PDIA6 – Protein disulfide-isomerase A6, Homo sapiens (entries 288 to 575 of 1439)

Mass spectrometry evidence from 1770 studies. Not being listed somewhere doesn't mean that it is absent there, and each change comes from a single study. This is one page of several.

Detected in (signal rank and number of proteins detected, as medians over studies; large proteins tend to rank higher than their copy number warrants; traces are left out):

* HCC1937 cells; no. 140 of 4100 (1 study)
* SNU-475 cells; no. 71 of 1000 (1 study)
* platelets; no. 120 of 3100 (7 studies, 100 to 380)
* UPMM2 cells; no. 120 of 3000 (1 study)
* KGN cells; no. 140 of 4100 (3 studies, 120 to 140)
* H441 cells; no. 200 of 7600 (3 studies, 140 to 280)
* SGBS preadipocytes; no. 120 of 2600 (1 study)
* SD-1 cells; no. 170 of 5700 (1 study)
* HEK293 Flp-In cells; no. 210 of 8400 (1 study)
* macrophages; no. 140 of 3600 (2 studies, 76 to 200)
* maternal-fetal contact region; no. 79 of 1200 (1 study)
* AML cells; no. 170 of 5800 (4 studies, 130 to 520)
* THP-1 macrophages; no. 140 of 4000 (10 studies, middle half 100 to 210)
* endometrial stromal cells; no. 81 of 1300 (1 study)
* astrocytes (Homo sapiens with Human immunodeficiency virus 1 with Severe acute respiratory syndrome coronavirus 2); no. 170 of 5600 (1 study)
* NALM-6 cells; no. 210 of 8100 (1 study)
* SIG-M5 cells; no. 180 of 5800 (1 study)
* Ewing sarcoma xenograft tumors (Homo sapiens with Mus musculus); no. 170 of 5600 (1 study)
* LS174T cells; no. 160 of 4700 (2 studies, 92 to 220)
* DLD-1 cells; no. 140 of 3800 (9 studies, middle half 84 to 160)
* Caki-2 cells; no. 110 of 2100 (2 studies, 53 to 160)
* HEL92.1.7 cells; no. 180 of 5800 (1 study)
* MKN cells; no. 110 of 2200 (1 study)
* MOLM-13 cells; no. 170 of 4800 (4 studies, 120 to 230)
* MV4-11 cells; no. 190 of 6300 (6 studies, 140 to 450)
* telencephalic organoids; no. 180 of 5900 (1 study)
* CHME3 cells; no. 150 of 3800 (1 study)
* mobilized peripheral blood CD34+ cells; no. 220 of 8300 (1 study)
* acute myeloid leukemia cells; no. 160 of 4300 (1 study)
* foreskin fibroblasts; no. 130 of 3000 (3 studies, 86 to 400)
* RPE1 cells; no. 130 of 3000 (6 studies, 60 to 390)
* MDA-MB-435 cells; no. 110 of 2000 (1 study)
* iPSC-derived astrocytes (Homo sapiens with JC polyomavirus); no. 210 of 7600 (1 study)
* NCH82 cells; no. 120 of 2600 (1 study)
* LS1034 cells; no. 220 of 7900 (1 study)
* PC-3 and PC-3M cells; no. 130 of 2600 (1 study)
* primary hepatocytes; no. 170 of 4900 (3 studies, 120 to 190)
* monocytes (Homo sapiens with Zika virus); no. 130 of 2800 (1 study)
* GAMG cells; no. 210 of 7000 (2 studies, 180 to 230)
* HGEK-16 gingival keratinocytes; no. 140 of 3100 (1 study)
* Ewing sarcoma cells; no. 210 of 7300 (1 study)
* NUGC cells; no. 120 of 2200 (1 study)
* colorectal cancer organoids; no. 170 of 4600 (4 studies, 68 to 340)
* A431 cells; no. 200 of 6200 (4 studies, 130 to 240)
* proximal colon; no. 99 of 1600 (1 study)
* A549 cells; no. 200 of 6200 (33 studies, middle half 160 to 320)
* HGEK-16 gingival keratinocytes (Homo sapiens with Aggregatibacter aphrophilus with Aggregatibacter actinomycetemcomitans); no. 150 of 3300 (1 study)
* monocytes; no. 140 of 2900 (4 studies, 110 to 170)
* A375 cells; no. 190 of 5600 (16 studies, middle half 140 to 220)
* stem cell-derived cardiomyocyte aggregates; no. 160 of 4000 (1 study)
* proximal tubular epithelial cells; no. 200 of 6400 (1 study)
* oral squamous cell carcinoma; no. 170 of 4600 (1 study)
* CD8+ T cell clones; no. 140 of 2800 (1 study)
* ileum; no. 150 of 3500 (1 study)
* pericytes; no. 210 of 6500 (1 study)
* KM12C cells; no. 210 of 6800 (1 study)
* HK-2 cells (Homo sapiens with Severe acute respiratory syndrome coronavirus 2); no. 170 of 4300 (1 study)
* bone marrow mesenchymal progenitor cells; no. 150 of 3500 (1 study)
* BT40 cells; no. 180 of 4600 (1 study)
* bronchial epithelial cells (Homo sapiens with Severe acute respiratory syndrome-related coronavirus); no. 190 of 5400 (1 study)
* iPSC-derived macrophages; no. 170 of 4500 (4 studies, 140 to 300)
* neural progenitor cells; no. 200 of 5700 (5 studies, 79 to 220)
* SUIT-2.028 cells; no. 110 of 1700 (1 study)
* hCMEC/D3 cells; no. 190 of 5500 (2 studies, 160 to 230)
* SK-MEL-147 cells; no. 230 of 8000 (1 study)
* Huh7 cells (Homo sapiens with SARS coronavirus); no. 210 of 6500 (1 study)
* H1975 cells; no. 140 of 3000 (1 study)
* Expi293F cells; no. 150 of 3400 (1 study)
* differentiated SH-SY5Y cells; no. 95 of 1300 (1 study)
* liver; no. 180 of 4700 (21 studies, middle half 130 to 290)
* H9 embryonic stem cells; no. 180 of 4600 (1 study)
* epidermis of skin equivalent; no. 160 of 3700 (1 study)
* VCaP cells; no. 210 of 6300 (2 studies, 170 to 250)
* CD34+ hematopoietic stem/progenitor cells; no. 220 of 7000 (1 study)
* Huh7 cells (Homo sapiens with Severe acute respiratory syndrome coronavirus 2); no. 200 of 5900 (2 studies, 200 to 210)
* pancreatic ductal adenocarcinoma xenograft (Homo sapiens with Mus musculus); no. 140 of 2800 (1 study)
* A1847 cells; no. 180 of 4400 (1 study)
* adipose-derived stem cells; no. 150 of 3100 (1 study)
* LM3 cells; no. 190 of 5300 (1 study)
* jejunal enterocytes; no. 210 of 6200 (1 study)
* NBL-S cells; no. 170 of 3900 (1 study)
* HUVEC-CS cells; no. 210 of 5900 (1 study)
* A375R cells; no. 200 of 5600 (1 study)
* RPTEC/TERT1 cells; no. 160 of 3300 (2 studies, 120 to 190)
* A549-hACE2 cells; no. 220 of 6700 (1 study)
* pancreatic tumor; no. 190 of 5100 (4 studies, 170 to 260)
* H1944 cells; no. 140 of 2700 (1 study)
* HMy2.C1R cells; no. 240 of 7700 (1 study)
* Flp-In 293 cells; no. 240 of 7700 (1 study)
* HEK293T cells; no. 190 of 4700 (50 studies, middle half 130 to 310)
* SK-MEL-2 cells; no. 220 of 6600 (1 study)
* HEK293 cells; no. 200 of 5300 (54 studies, middle half 150 to 310)
* glioblastoma tumor; no. 150 of 3100 (1 study)
* glioblastoma; no. 160 of 3400 (8 studies, middle half 110 to 300)
* keratinocytes; no. 180 of 4100 (6 studies, 58 to 410)
* MEG-01 cells; no. 240 of 7300 (2 studies, 110 to 360)
* bone marrow plasma cells; no. 200 of 4900 (2 studies, 85 to 300)
* LNCaP AI cells; no. 230 of 6700 (1 study)
* MDA-MB-468 cells; no. 210 of 5600 (5 studies, 88 to 460)
* hTERT RPE-1 cells; no. 240 of 7100 (3 studies, 230 to 320)
* iris; no. 150 of 2800 (1 study)
* prostate tumor orthograft (Homo sapiens with Mus musculus); no. 150 of 3000 (1 study)
* ReN-derived astrocytes; no. 140 of 2300 (1 study)
* astrocytes (Homo sapiens with Severe acute respiratory syndrome coronavirus 2); no. 210 of 5600 (1 study)
* MIA PaCa-2 cells; no. 200 of 5000 (12 studies, middle half 140 to 240)
* colon mucosa; no. 170 of 3700 (4 studies, 130 to 230)
* bronchial epithelial cells (Homo sapiens with Severe acute respiratory syndrome coronavirus 2); no. 210 of 5400 (1 study)
* HT-1080 cells; no. 200 of 5000 (5 studies, 71 to 650)
* adrenal gland; no. 220 of 6300 (3 studies, 110 to 250)
* osteosarcoma cells; no. 240 of 7100 (1 study)
* peripheral blood leukocytes; no. 180 of 4100 (1 study)
* THP-1 cells (Homo sapiens with Semliki Forest virus); no. 200 of 4900 (1 study)
* NCI-H1650 cells; no. 160 of 3300 (1 study)
* Hs 578T cells; no. 220 of 5600 (2 studies, 140 to 290)
* A549-hACE2 cells (Homo sapiens with Severe acute respiratory syndrome coronavirus 2); no. 240 of 6700 (1 study)
* RKO cells; no. 210 of 5200 (9 studies, middle half 180 to 520)
* ovarian carcinoma; no. 190 of 4400 (1 study)
* choroid plexus organoids; no. 230 of 6300 (1 study)
* SKOV3-IP1 cells; no. 230 of 6300 (1 study)
* LGG275 astrocytoma cells; no. 210 of 5300 (1 study)
* EOL-1 cells; no. 220 of 5900 (1 study)
* brain organoids (Homo sapiens with Oropouche virus); no. 210 of 5200 (1 study)
* IGROV1 cells; no. 210 of 5200 (1 study)
* cultured adipocytes; no. 230 of 6000 (1 study)
* LUHMES cells; no. 200 of 4700 (2 studies, 180 to 220)
* mature scar; no. 110 of 1400 (1 study)
* GSC456 glioblastoma stem cells; no. 240 of 7000 (1 study)
* Caco-2 cells (Homo sapiens with Severe acute respiratory syndrome coronavirus 2); no. 210 of 5100 (4 studies, 110 to 300)
* Huh7 cells (Homo sapiens with MERS coronavirus); no. 240 of 6900 (1 study)
* HFE145 cells; no. 140 of 2400 (1 study)
* cartilage chondrocytes; no. 160 of 3100 (1 study)
* HK-2 cells; no. 200 of 4600 (2 studies, 37 to 360)
* osteoblasts; no. 250 of 7100 (1 study)
* C-28/I2 cells; no. 180 of 3800 (1 study)
* OECM-1 cells; no. 240 of 6700 (1 study)
* lymph node; no. 130 of 2000 (1 study)
* T-REx-293 cells; no. 250 of 7100 (2 studies, 210 to 290)
* T24 cells; no. 200 of 4400 (4 studies, 99 to 560)
* diffuse intrinsic pontine glioma cells; no. 150 of 2600 (1 study)
* THP-1 macrophages (Homo sapiens with Vaccinia virus); no. 250 of 7200 (1 study)
* small intestine epithelium; no. 89 of 890 (1 study)
* BEAS-2B cells; no. 150 of 2500 (3 studies, 130 to 420)
* U-87 MG cells; no. 220 of 5200 (4 studies, 120 to 760)
* colon; no. 200 of 4300 (9 studies, middle half 160 to 220)
* articular chondrocytes; no. 190 of 4000 (2 studies, 140 to 240)
* BJ fibroblasts; no. 150 of 2500 (1 study)
* WI-38 cells; no. 150 of 2500 (1 study)
* thyroid; no. 130 of 1900 (3 studies, 94 to 170)
* EGI-1 cells; no. 230 of 5800 (1 study)
* OVSAHO cells; no. 210 of 5000 (1 study)
* testis; no. 190 of 3900 (2 studies, 47 to 330)
* A-498 cells; no. 220 of 5300 (2 studies, 200 to 240)
* WPMY-1 cells; no. 170 of 3100 (1 study)
* Ramos cells; no. 200 of 4500 (5 studies, 140 to 480)
* T cells; no. 190 of 3700 (7 studies, 71 to 490)
* H226 cells; no. 170 of 3100 (1 study)
* A431/CCKBR cells; no. 180 of 3500 (1 study)
* medulloblastoma; no. 270 of 7700 (2 studies, 130 to 410)
* GP2d cells; no. 240 of 6200 (1 study)
* OCI cells; no. 160 of 2900 (1 study)
* MCF7-TR cells; no. 110 of 1300 (1 study)
* BE(2)-C cells; no. 230 of 5400 (2 studies, 180 to 270)
* EBC-1 cells; no. 220 of 5000 (2 studies, 42 to 400)
* HPAF-II cells; no. 160 of 2700 (3 studies, 91 to 180)
* embryo; no. 110 of 1200 (1 study)
* SK-N-BE(2) cells; no. 250 of 6600 (2 studies, 190 to 310)
* HBEC3-KT cells; no. 210 of 4600 (1 study)
* ARPE-19 cells; no. 250 of 6600 (2 studies, 200 to 300)
* Capan-2 cells; no. 150 of 2400 (3 studies, 100 to 160)
* patient-derived glioblastoma cells; no. 200 of 4100 (1 study)
* brown adipocytes; no. 170 of 3100 (1 study)
* giant cell tumor of bone cells; no. 260 of 7000 (1 study)
* podocytes; no. 160 of 2700 (2 studies, 140 to 180)
* neural stem cell spheroids; no. 160 of 2600 (1 study)
* ChiPS4 cells; no. 200 of 3900 (1 study)
* bone marrow; no. 200 of 3800 (2 studies, 120 to 270)
* HEL cells; no. 240 of 5500 (1 study)
* glioblastoma stem cells; no. 170 of 2900 (2 studies, 90 to 250)
* AC16 cells (Homo sapiens with Severe acute respiratory syndrome coronavirus 2); no. 210 of 4400 (1 study)
* RERF-LC-KJ cells; no. 180 of 3300 (1 study)
* skin organoid epidermis; no. 270 of 7100 (1 study)
* prostate cancer cells; no. 220 of 4500 (4 studies, 65 to 270)
* menstrual blood-derived mesenchymal stem cells; no. 120 of 1300 (1 study)
* cardiac organoids; no. 230 of 5200 (2 studies, 200 to 270)
* head and neck squamous cell carcinoma tumor; no. 310 of 9200 (1 study)
* Huh7 xenograft tumor (Homo sapiens with Mus musculus); no. 210 of 4400 (1 study)
* paraganglioma; no. 190 of 3500 (1 study)
* hepatocytes; no. 190 of 3500 (7 studies, 140 to 310)
* VM-Cub-1 cells; no. 160 of 2400 (1 study)
* SK-N-BE(2) cells (Homo sapiens with Human alphaherpesvirus 3); no. 240 of 5600 (1 study)
* LX-2 cells; no. 280 of 7300 (2 studies, 240 to 320)
* LNCaP cells; no. 230 of 5000 (8 studies, middle half 190 to 290)
* JHOC-5 cells; no. 270 of 6900 (2 studies, 200 to 340)
* HD-MB03 cells; no. 220 of 4300 (2 studies, 130 to 300)
* BPH1 cells; no. 130 of 1600 (1 study)
* rectal cancer; no. 210 of 4000 (1 study)
* A549 cells (Homo sapiens with Influenza B virus); no. 240 of 5300 (1 study)
* K562 cells; no. 260 of 5900 (24 studies, middle half 180 to 350)
* UM-UC-3 cells; no. 220 of 4100 (2 studies, 150 to 280)
* colon organoids; no. 190 of 3300 (3 studies, 160 to 270)
* BT-20 cells; no. 260 of 6000 (2 studies, 130 to 390)
* ABC-1 cells; no. 190 of 3300 (1 study)
* HAP1 cells; no. 280 of 7000 (12 studies, middle half 260 to 480)
* ileal surface epithelium; no. 110 of 1100 (1 study)
* Huh7 cells (Homo sapiens with Zika virus); no. 140 of 1800 (1 study)
* A549 cells (Homo sapiens with Simian adenovirus Y25 with Severe acute respiratory syndrome coronavirus 2); no. 270 of 6400 (1 study)
* mammary xenograft tumor (Homo sapiens with Mus musculus); no. 310 of 8100 (1 study)
* C1R cells; no. 160 of 2200 (1 study)
* HPNE cells; no. 180 of 2600 (2 studies, 160 to 200)
* HFE cells; no. 140 of 1700 (1 study)
* 786-O cells; no. 140 of 1600 (3 studies, 46 to 310)
* astrocytes; no. 220 of 4000 (3 studies, 100 to 260)
* OCI-AML3 cells; no. 230 of 4300 (3 studies, 210 to 310)
* OVCAR-8 cells; no. 270 of 6000 (3 studies, 210 to 790)
* KM12SM cells; no. 280 of 6700 (1 study)
* UMRC-2 cells; no. 170 of 2400 (1 study)
* U1 cells (Homo sapiens with Human immunodeficiency virus 1); no. 280 of 6400 (1 study)
* PL45 cells; no. 170 of 2500 (1 study)
* AsPC-1 cells; no. 220 of 4000 (3 studies, 150 to 240)
* A549-ACE2 cells; no. 260 of 5700 (3 studies, 190 to 300)
* double-positive cells; no. 270 of 5800 (1 study)
* tonsil; no. 210 of 3600 (2 studies, 140 to 280)
* SK-OV-3 cells; no. 210 of 3400 (6 studies, 100 to 380)
* SUM159PT cells; no. 260 of 5600 (6 studies, 49 to 490)
* SW480 cells; no. 280 of 6500 (9 studies, middle half 130 to 310)
* BT-549 cells; no. 270 of 5900 (4 studies, 180 to 540)
* pelvis; no. 260 of 5400 (1 study)
* microglia; no. 300 of 7200 (1 study)
* intracellular in epithelial cells (Pseudomonas aeruginosa with Homo sapiens); no. 230 of 4200 (1 study)
* cerebral thrombus; no. 82 of 530 (1 study)
* A549 cells (Homo sapiens with Human adenovirus C serotype 5); no. 270 of 5600 (1 study)
* 3D intestinal model; no. 120 of 1100 (1 study)
* adipose-derived mesenchymal stromal cells; no. 27 of 57 (1 study)
* bronchial epithelial cells; no. 220 of 3700 (3 studies, 110 to 310)
* PANC-1 cells; no. 170 of 2200 (9 studies, middle half 130 to 190)
* MUTZ-3 cells; no. 230 of 4200 (1 study)
* iPSC-derived microglia; no. 250 of 4800 (4 studies, 140 to 440)
* iPSC-derived dopaminergic neurons; no. 340 of 8800 (1 study)
* spleen; no. 210 of 3200 (1 study)
* iPSC-derived neural cells; no. 330 of 8300 (1 study)
* lymphoblastoid cells; no. 220 of 3600 (2 studies, 160 to 280)
* iPSC-derived neural stem cells (Homo sapiens with Dengue virus); no. 140 of 1500 (1 study)
* KCNR cells; no. 340 of 8700 (1 study)
* MO3.13 cells; no. 160 of 1800 (4 studies, 130 to 230)
* A549-ACE2 cells (Homo sapiens with Severe acute respiratory syndrome-related coronavirus); no. 280 of 5700 (1 study)
* iPSC-derived neural stem cells (Homo sapiens with Zika virus); no. 140 of 1500 (1 study)
* cardiac microtissue; no. 220 of 3300 (1 study)
* MRC-5 cells (Homo sapiens with Simian adenovirus Y25 with Severe acute respiratory syndrome coronavirus 2); no. 290 of 5900 (1 study)
* Hep3B2.1-7 cells; no. 300 of 6600 (1 study)
* metastatic tumor; no. 170 of 2100 (1 study)
* HPAC cells; no. 180 of 2200 (2 studies, 170 to 180)
* cortical organoids; no. 260 of 4800 (5 studies, 80 to 850)
* bone marrow leukemic blasts; no. 180 of 2200 (1 study)
* MCF10A cells; no. 220 of 3400 (11 studies, middle half 200 to 250)
* colon cancer cells; no. 300 of 6100 (1 study)
* skin tumor; no. 220 of 3500 (2 studies, 200 to 250)
* ACHN cells; no. 220 of 3400 (1 study)
* A549-ACE2 cells (Homo sapiens with Severe acute respiratory syndrome coronavirus 2); no. 290 of 5700 (3 studies, 190 to 300)
* TIG-3 cells; no. 310 of 6700 (1 study)
* cultured breast cell line; no. 320 of 6900 (1 study)
* KMS-34 cells; no. 260 of 4700 (1 study)
* pluripotent stem cell-derived neurons; no. 240 of 4100 (1 study)
* Merkel cell carcinoma xenograft tumor (Homo sapiens with Mus musculus); no. 400 of 11000 (1 study)
* dermal microvascular endothelial cells; no. 310 of 6700 (2 studies, 140 to 480)
* liver microtissues; no. 140 of 1300 (1 study)
* bile duct; no. 200 of 2800 (2 studies, 88 to 320)
* craniopharyngioma; no. 230 of 3600 (1 study)
* colon goblet cells; no. 320 of 6800 (1 study)
* pancreatic stroma; no. 170 of 2000 (1 study)
* OCI-AML5 cells; no. 300 of 5900 (1 study)
* cortical neurons; no. 180 of 2200 (1 study)
* breast tumor; no. 220 of 3200 (9 studies, middle half 140 to 230)
* PNT1A cells; no. 280 of 5300 (1 study)
* frontal lobe; no. 210 of 3000 (1 study)
* SW1710 cells; no. 200 of 2500 (1 study)
* midbrain organoids; no. 260 of 4400 (2 studies, 130 to 390)
* SQ20B cells; no. 220 of 3200 (1 study)
* transplanted colon organoids; no. 270 of 4700 (1 study)
* cortical plate; no. 200 of 2600 (1 study)
* A549 cells (Homo sapiens with Severe acute respiratory syndrome coronavirus 2); no. 250 of 4100 (4 studies, 150 to 580)
* ECRF24 cells; no. 230 of 3300 (1 study)
* MAST109 cells; no. 370 of 8700 (1 study)
* IMR-90 cells; no. 350 of 7500 (1 study)
* WM-266-4 cells; no. 200 of 2500 (1 study)
* SUIT-2 cells; no. 190 of 2300 (2 studies, 170 to 220)
* HPDE cells; no. 200 of 2500 (1 study)
* induced neurons; no. 310 of 5900 (5 studies, 210 to 800)
* chronic lymphocytic leukemia cells; no. 250 of 3800 (3 studies, 240 to 360)